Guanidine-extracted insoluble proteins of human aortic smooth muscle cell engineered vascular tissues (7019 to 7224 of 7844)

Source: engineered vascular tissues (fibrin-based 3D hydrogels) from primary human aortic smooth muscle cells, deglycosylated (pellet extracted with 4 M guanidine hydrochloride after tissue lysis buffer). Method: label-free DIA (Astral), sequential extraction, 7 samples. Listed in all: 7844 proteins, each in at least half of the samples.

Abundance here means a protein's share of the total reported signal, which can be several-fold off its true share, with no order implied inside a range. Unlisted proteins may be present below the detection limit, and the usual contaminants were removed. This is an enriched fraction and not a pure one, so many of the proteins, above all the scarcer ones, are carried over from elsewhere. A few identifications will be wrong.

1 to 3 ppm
* AADAT – Kynurenine/alpha-aminoadipate aminotransferase, mitochondrial  usual location: mitochondrion
* ABHD2 – Monoacylglycerol lipase ABHD2  usual location: cell projection and cilium
* ABHD6 – Monoacylglycerol lipase ABHD6  usual location: late endosome membrane and lysosome
* ABL2 – Tyrosine-protein kinase ABL2  usual location: cytoplasm and cytoskeleton
* ABLIM1 – Actin-binding LIM protein 1  usual location: cytoplasm and cytoskeleton
* ABTB3 – Ankyrin repeat- and BTB/POZ domain-containing protein 3  usual location: membrane
* ACVRL1 – Activin receptor type-1-like  usual location: cell membrane
* AEBP2 – Zinc finger protein AEBP2  usual location: nucleus
* AGGF1 – Angiogenic factor with G patch and FHA domains 1  usual location: cytoplasm and secreted
* ANAPC16 – Anaphase-promoting complex subunit 16  usual location: cytoplasm and nucleus
* ANKRD12 – Ankyrin repeat domain-containing protein 12  usual location: nucleus
* AP4B1 – AP-4 complex subunit beta-1  usual location: Golgi
* AP5B1 – AP-5 complex subunit beta-1
* AP5S1 – AP-5 complex subunit sigma-1  usual location: cytoplasm and cytosol
* APBA1 – Amyloid-beta A4 precursor protein-binding family A member 1  usual location: cytoplasm and perinuclear region
* APBB1 – Amyloid beta precursor protein binding family B member 1  usual location: cell membrane and cytoplasm
* APTX – Aprataxin  usual location: nucleus and nucleoplasm
* ARFIP2 – Arfaptin-2  usual location: Golgi
* ARHGEF10L – Rho guanine nucleotide exchange factor 10-like protein  usual location: cytoplasm
* ARK2N – Protein ARK2N  usual location: nucleus
* ARMC5 – Armadillo repeat-containing protein 5  usual location: nucleus and chromosome
* ASH1L – Histone-lysine N-methyltransferase ASH1L  usual location: nucleus and cell junction
* B3GNT2 – N-acetyllactosaminide beta-1,3-N-acetylglucosaminyltransferase 2  usual location: Golgi
* B4GALT3 – Beta-1,4-galactosyltransferase 3  usual location: Golgi
* BAIAP2 – BAR/IMD domain-containing adapter protein 2  usual location: cytoplasm and membrane
* BAX – Apoptosis regulator BAX  usual location: mitochondrion and cytoplasm
* BOD1L1 – Biorientation of chromosomes in cell division protein 1-like 1  usual location: chromosome
* BORCS5 – BLOC-1-related complex subunit 5  usual location: lysosome
* BORCS6 – BLOC-1-related complex subunit 6  usual location: lysosome
* BRWD1 – Bromodomain and WD repeat-containing protein 1  usual location: cytoplasm and nucleus
* C1orf50 – Uncharacterized protein C1orf50
* CAND2 – Cullin-associated NEDD8-dissociated protein 2  usual location: nucleus
* CCDC91 – Coiled-coil domain-containing protein 91  usual location: membrane and Golgi
* CEP250 – Centrosome-associated protein CEP250  usual location: cytoplasm and perinuclear region
* CEP89 – Centrosomal protein of 89 kDa  usual location: cytoplasm and cytosol
* CFAP97 – Cilia- and flagella-associated protein 97
* CHAC2 – Glutathione-specific gamma-glutamylcyclotransferase 2  usual location: cytoplasm and cytosol
* CHEK2 – Serine/threonine-protein kinase Chk2  usual location: nucleus and pml body
* CHST12 – Carbohydrate sulfotransferase 12  usual location: Golgi
* CHST2 – Carbohydrate sulfotransferase 2  usual location: Golgi
* CISD2 – CDGSH iron-sulfur domain-containing protein 2  usual location: endoplasmic reticulum and mitochondrion
* COQ9 – Ubiquinone biosynthesis protein COQ9, mitochondrial  usual location: mitochondrion
* CORO2A – Coronin-2A
* CREB3L2 – Cyclic AMP-responsive element-binding protein 3-like protein 2  usual location: endoplasmic reticulum and nucleus
* CUL9 – Cullin-9  usual location: cytoplasm
* CXCL1 – Growth-regulated alpha protein  usual location: secreted
* DESI2 – Deubiquitinase DESI2  usual location: cytoplasm
* DGKE – Diacylglycerol kinase epsilon  usual location: membrane and cytoplasm
* DGUOK – Deoxyguanosine kinase, mitochondrial  usual location: mitochondrion
* DHDDS – Dehydrodolichyl diphosphate synthase complex subunit DHDDS  usual location: endoplasmic reticulum
* DHX58 – ATP-dependent RNA helicase DHX58  usual location: cytoplasm
* DMD – Dystrophin  usual location: cell membrane and sarcolemma
* DMWD – Dystrophia myotonica WD repeat-containing protein  usual location: cytoplasm and nucleus
* DNMT3A – DNA (cytosine-5)-methyltransferase 3A  usual location: nucleus and chromosome
* DSEL – Dermatan-sulfate epimerase-like protein  usual location: membrane
* DUS1L – tRNA-dihydrouridine(16/17) synthase [NAD(P)(+)]-like  usual location: cytoplasm and nucleus
* ENTR1 – Endosome-associated-trafficking regulator 1  usual location: cytoplasm and early endosome
* EPHA4 – Ephrin type-A receptor 4  usual location: cell membrane and cell projection
* EXOC6 – Exocyst complex component 6  usual location: cytoplasm and perinuclear region
* EYA3 – Protein phosphatase EYA3  usual location: cytoplasm and nucleus
* FAM210B – Protein FAM210B, mitochondrial  usual location: mitochondrion
* FHIP2B – FHF complex subunit HOOK-interacting protein 2B
* FIS1 – Mitochondrial fission 1 protein  usual location: mitochondrion and peroxisome
* FNIP1 – Folliculin-interacting protein 1  usual location: lysosome and cytoplasm
* FUNDC2 – FUN14 domain-containing protein 2  usual location: mitochondrion and nucleus
* GABPB1 – GA-binding protein subunit beta-1  usual location: nucleus
* GAL3ST4 – Galactose-3-O-sulfotransferase 4  usual location: Golgi
* GGNBP2 – Gametogenetin-binding protein 2  usual location: cytoplasmic vesicle
* GM2A – Ganglioside GM2 activator  usual location: lysosome
* H2AC21 – Histone H2A type 2-B  usual location: nucleus and chromosome
* HAUS3 – HAUS augmin-like complex subunit 3  usual location: cytoplasm and cytoskeleton
* HMCES – Abasic site processing protein HMCES  usual location: chromosome
* HMG20B – SWI/SNF-related matrix-associated actin-dependent regulator of chromatin subfamily E member 1-related  usual location: nucleus and chromosome
* HOOK2 – Protein Hook homolog 2  usual location: cytoplasm and cytoskeleton
* HS3ST3A1 – Heparan sulfate glucosamine 3-O-sulfotransferase 3A1  usual location: Golgi
* IFT57 – Intraflagellar transport protein 57 homolog  usual location: cell projection and cilium
* IPO11 – Importin-11  usual location: cytoplasm and nucleus
* ITGA10 – Integrin alpha-10  usual location: membrane
* JAG1 – Protein jagged-1  usual location: membrane and cell membrane
* JAGN1 – Protein jagunal homolog 1  usual location: endoplasmic reticulum
* JMJD1C – Probable JmjC domain-containing histone demethylation protein 2C  usual location: nucleus
* KAT8 – Histone acetyltransferase KAT8  usual location: nucleus and chromosome
* KDM4A – Lysine-specific demethylase 4A  usual location: nucleus
* KHDC4 – KH homology domain-containing protein 4  usual location: nucleus and cytoplasm
* KLHL24 – Kelch-like protein 24  usual location: perikaryon and cell projection
* KMT2E – Inactive histone-lysine N-methyltransferase 2E  usual location: chromosome and cytoplasm
* KYAT1 – Kynurenine--oxoglutarate transaminase 1  usual location: cytoplasm and cytosol
* LEPROT – Leptin receptor gene-related protein  usual location: Golgi and endosome membrane
* LRP5 – Low-density lipoprotein receptor-related protein 5  usual location: membrane and endoplasmic reticulum
* LRRC20 – Leucine-rich repeat-containing protein 20
* LRRK2 – Leucine-rich repeat serine/threonine-protein kinase 2  usual location: cytoplasmic vesicle and perikaryon
* MADD – MAP kinase-activating death domain protein  usual location: cell membrane and cytoplasm
* MAP3K3 – Mitogen-activated protein kinase kinase kinase 3
* MARCHF7 – E3 ubiquitin-protein ligase MARCHF7  usual location: cytoplasm
* MARK4 – MAP/microtubule affinity-regulating kinase 4  usual location: cytoplasm and cytoskeleton
* MARS2 – Methionine--tRNA ligase, mitochondrial  usual location: mitochondrion
* MED31 – Mediator of RNA polymerase II transcription subunit 31  usual location: nucleus
* MED8 – Mediator of RNA polymerase II transcription subunit 8  usual location: nucleus
* MED9 – Mediator of RNA polymerase II transcription subunit 9  usual location: nucleus
* MIF4GD – MIF4G domain-containing protein  usual location: cytoplasm and nucleus
* MITD1 – MIT domain-containing protein 1  usual location: late endosome membrane and midbody
* MOCOS – Molybdenum cofactor sulfurase
* MRM2 – rRNA methyltransferase 2, mitochondrial  usual location: mitochondrion
* MTMR3 – Phosphatidylinositol-3,5-bisphosphate 3-phosphatase MTMR3  usual location: cytoplasm and cytosol
* MTSS1 – Protein MTSS 1  usual location: cytoplasm and cytoskeleton
* MZT2B – Mitotic-spindle organizing protein 2B  usual location: cytoplasm and cytoskeleton
* NBEA – Neurobeachin  usual location: cytoplasm and membrane
* NECTIN2 – Nectin-2  usual location: cell membrane
* NEFL – Neurofilament light polypeptide  usual location: cell projection and axon
* NEK4 – Serine/threonine-protein kinase Nek4  usual location: cell projection and cilium
* NMES1 – Normal mucosa of esophagus-specific gene 1 protein  usual location: nucleus
* NUDT12 – NAD-capped RNA hydrolase NUDT12  usual location: cytoplasm and peroxisome
* NUDT6 – Nucleoside diphosphate-linked moiety X motif 6  usual location: cytoplasm and nucleus
* ORC4 – Origin recognition complex subunit 4  usual location: nucleus
* OSBPL10 – Oxysterol-binding protein-related protein 10  usual location: cytoplasm and cytoskeleton
* OSBPL7 – Oxysterol-binding protein-related protein 7  usual location: cytoplasm and cytosol
* PARD3B – Partitioning defective 3 homolog B  usual location: endomembrane system and cell junction
* PARD6G – Partitioning defective 6 homolog gamma  usual location: cytoplasm and cell membrane
* PBX1 – Pre-B-cell leukemia transcription factor 1  usual location: nucleus
* PCDHGB3 – Protocadherin gamma-B3  usual location: cell membrane
* PCMTD2 – Protein-L-isoaspartate O-methyltransferase domain-containing protein 2  usual location: cytoplasm
* PEX16 – Peroxisomal membrane protein PEX16  usual location: peroxisome
* PHETA1 – Sesquipedalian-1  usual location: early endosome and recycling endosome
* PIGH – Phosphatidylinositol N-acetylglucosaminyltransferase subunit H  usual location: cytoplasm
* PIGQ – Phosphatidylinositol N-acetylglucosaminyltransferase subunit Q  usual location: membrane
* PIK3CB – Phosphatidylinositol 4,5-bisphosphate 3-kinase catalytic subunit beta isoform  usual location: cytoplasm and nucleus
* PLA2G4C – Cytosolic phospholipase A2 gamma  usual location: cell membrane and endoplasmic reticulum
* PLEKHG2 – Pleckstrin homology domain-containing family G member 2
* PLEKHM3 – Pleckstrin homology domain-containing family M member 3  usual location: cytoplasm and Golgi
* PNPLA4 – Patatin-like phospholipase domain-containing protein 4  usual location: mitochondrion
* POC5 – Centrosomal protein POC5  usual location: cytoplasm and cytoskeleton
* POLR3GL – DNA-directed RNA polymerase III subunit RPC7-like  usual location: nucleus
* POMP – Proteasome maturation protein  usual location: cytoplasm and cytosol
* PRMT7 – Protein arginine N-methyltransferase 7  usual location: cytoplasm and cytosol
* PRR5L – Proline-rich protein 5-like
* PTCD1 – Pentatricopeptide repeat-containing protein 1, mitochondrial  usual location: mitochondrion
* PUM2 – Pumilio homolog 2  usual location: cytoplasm and cytoplasmic granule
* PWWP3A – PWWP domain-containing DNA repair factor 3A  usual location: nucleus
* R3HDM4 – R3H domain-containing protein 4  usual location: nucleus
* RAD17 – Cell cycle checkpoint protein RAD17  usual location: nucleus and chromosome
* RBL2 – Retinoblastoma-like protein 2  usual location: nucleus
* RBM41 – RNA-binding protein 41
* RBM47 – RNA-binding protein 47  usual location: nucleus and cytoplasm
* REST – RE1-silencing transcription factor  usual location: nucleus and cytoplasm
* RETREG3 – Reticulophagy regulator 3  usual location: endoplasmic reticulum
* RFTN2 – Raftlin-2  usual location: cell membrane
* RHBDF2 – Inactive rhomboid protein 2  usual location: endoplasmic reticulum and cell membrane
* RHOQ – Rho-related GTP-binding protein RhoQ  usual location: cytoplasm and cell membrane
* RLF – Zinc finger protein Rlf  usual location: nucleus
* RNF11 – RING finger protein 11  usual location: early endosome and recycling endosome
* RNF121 – E3 ubiquitin ligase RNF121  usual location: endoplasmic reticulum
* RPP14 – Ribonuclease P protein subunit p14  usual location: nucleus and nucleolus
* RRM2 – Ribonucleoside-diphosphate reductase subunit M2  usual location: cytoplasm and nucleus
* SCLT1 – Sodium channel and clathrin linker 1  usual location: cytoplasm and cytoskeleton
* SCYL3 – Protein-associating with the carboxyl-terminal domain of ezrin  usual location: cytoplasm and Golgi
* SEC11C – Signal peptidase complex catalytic subunit SEC11C  usual location: endoplasmic reticulum
* SERPINA10 – Protein Z-dependent protease inhibitor  usual location: secreted
* SIAH1 – E3 ubiquitin-protein ligase SIAH1  usual location: cytoplasm and nucleus
* SKIL – Ski-like protein
* SLC25A30 – Kidney mitochondrial carrier protein 1  usual location: mitochondrion
* SLC26A6 – Solute carrier family 26 member 6  usual location: cell membrane and apical cell membrane
* SLC35C2 – Solute carrier family 35 member C2  usual location: Golgi and endoplasmic reticulum
* SMCR8 – Guanine nucleotide exchange protein SMCR8  usual location: cytoplasm and nucleus
* SNRNP35 – U11/U12 small nuclear ribonucleoprotein 35 kDa protein  usual location: nucleus
* SNX13 – Sorting nexin-13  usual location: early endosome membrane
* SOWAHC – Ankyrin repeat domain-containing protein SOWAHC
* SP4 – Transcription factor Sp4  usual location: nucleus
* SPATA18 – Mitochondria-eating protein  usual location: cytoplasm and cytosol
* SPINDOC – Spindlin interactor and repressor of chromatin-binding protein  usual location: nucleus and chromosome
* SPRED1 – Sprouty-related, EVH1 domain-containing protein 1  usual location: cell membrane and membrane
* STX6 – Syntaxin-6  usual location: Golgi and recycling endosome membrane
* SUCO – SUN domain-containing ossification factor  usual location: rough endoplasmic reticulum membrane
* TATDN1 – Deoxyribonuclease TATDN1  usual location: nucleus
* TBC1D20 – TBC1 domain family member 20  usual location: membrane
* TCEAL3 – Transcription elongation factor A protein-like 3  usual location: nucleus
* TCHP – Trichoplein keratin filament-binding protein  usual location: cytoplasm and cytoskeleton
* TEK – Angiopoietin-1 receptor  usual location: cell membrane and cell junction
* TFE3 – Transcription factor E3  usual location: cytoplasm and cytosol
* TGFBR3 – Transforming growth factor beta receptor type 3  usual location: cell membrane and secreted
* TGS1 – Trimethylguanosine synthase  usual location: cytoplasm and nucleus
* THBD – Thrombomodulin  usual location: membrane
* TIMM10 – Mitochondrial import inner membrane translocase subunit Tim10  usual location: mitochondrion
* TMEM147 – BOS complex subunit TMEM147  usual location: endoplasmic reticulum and nucleus
* TMEM230 – Transmembrane protein 230  usual location: membrane and Golgi
* TMEM62 – Transmembrane protein 62  usual location: membrane
* TMEM94 – Transmembrane protein 94  usual location: endoplasmic reticulum
* TMEM9B – Transmembrane protein 9B  usual location: lysosome and early endosome membrane
* TMUB2 – Transmembrane and ubiquitin-like domain-containing protein 2  usual location: membrane
* TRPC4AP – Short transient receptor potential channel 4-associated protein  usual location: cytoplasm and perinuclear region
* TSEN2 – tRNA-splicing endonuclease subunit Sen2  usual location: nucleus and nucleolus
* TTC14 – Tetratricopeptide repeat protein 14
* UBAC1 – Ubiquitin-associated domain-containing protein 1  usual location: cytoplasm
* USP54 – Ubiquitin carboxyl-terminal hydrolase 54
* VPS13B – Intermembrane lipid transfer protein VPS13B  usual location: recycling endosome membrane and cytoplasmic vesicle
* WBP4 – WW domain-binding protein 4  usual location: nucleus
* WWOX – WW domain-containing oxidoreductase  usual location: cytoplasm and nucleus
* ZBTB33 – Transcriptional regulator Kaiso  usual location: nucleus and cytoplasm
* ZC3H3 – Zinc finger CCCH domain-containing protein 3  usual location: nucleus
* ZC3H8 – Zinc finger CCCH domain-containing protein 8  usual location: nucleus
* ZFYVE27 – Protrudin  usual location: recycling endosome membrane and endoplasmic reticulum
* ZMAT5 – Zinc finger matrin-type protein 5  usual location: nucleus
* ZNF526 – Zinc finger protein 526  usual location: nucleus
* ZNF616 – Zinc finger protein 616  usual location: nucleus
* ZNF7 – Zinc finger protein 7  usual location: nucleus
* ZNF773 – Zinc finger protein 773  usual location: nucleus
* ZNRF1 – E3 ubiquitin-protein ligase ZNRF1  usual location: endosome and lysosome